== Mus musculus F2rl1 – Proteinase-activated receptor 2 [P55086] ==

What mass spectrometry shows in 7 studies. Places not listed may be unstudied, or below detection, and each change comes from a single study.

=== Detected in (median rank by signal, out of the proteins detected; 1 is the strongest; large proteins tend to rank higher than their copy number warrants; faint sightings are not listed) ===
- T-cell blasts — #1500 of 4100 (1 study)
- pancreatic cancer organoids — #3400 of 5100 (1 study)
- colon epithelial cells — #4000 of 6800 (1 study)

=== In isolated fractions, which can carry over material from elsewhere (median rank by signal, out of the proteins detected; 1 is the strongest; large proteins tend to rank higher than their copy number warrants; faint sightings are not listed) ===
- T-cell blasts, exosomes — #230 of 3100 (1 study)
- T-cell blasts, T-cell immunological synaptosomes — #510 of 3300 (1 study)

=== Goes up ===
- mouse embryonic fibroblasts and early iPSC colonies during reprogramming with Yamanaka factors; CYLD-deficient vs wild-type, day 3 of reprogramming: quantified only in KO day 3 (n=3)
- mouse EPP2 pancreatic cancer cells with doxycycline-induced Cas9; Elp3 knockout vs control, both DMSO: 2.1-fold (n=5)
- mouse EPP2 pancreatic cancer cells with doxycycline-induced Cas9; Elp3 knockout vs control, both with 50 nM rapamycin: 2-fold (n=5)

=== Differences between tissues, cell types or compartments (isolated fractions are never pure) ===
- Mus musculus T-cell blasts; TIS vs parental cell lysate: 6.6-fold higher (n=3)
- Mus musculus T-cell blasts; exosomes vs parental cell lysate: 32-fold higher (n=3)
- Mus musculus T-cell blasts; TIS vs parental cell lysate: 26-fold higher (n=3)
- Mus musculus T-cell blasts; exosomes vs parental cell lysate: 2-fold higher (n=3)

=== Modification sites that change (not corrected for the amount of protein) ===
- S377 phosphorylation (P55086): mouse embryonic stem cells (E14TG2a) differentiated towards epiblast-like cells; 1 h of epiblast-like cell induction vs untreated: 12-fold lower (n=4)
- S377 phosphorylation (UID28258): mouse IB10 embryonic stem cells; 0.1 Gy X-rays vs unirradiated, 0.5 h after irradiation: 2.4-fold lower (n=6)
- S377 phosphorylation (UID28258): mouse IB10 embryonic stem cells; 1 Gy X-rays vs unirradiated, 4 h after irradiation: 2.1-fold lower (n=6)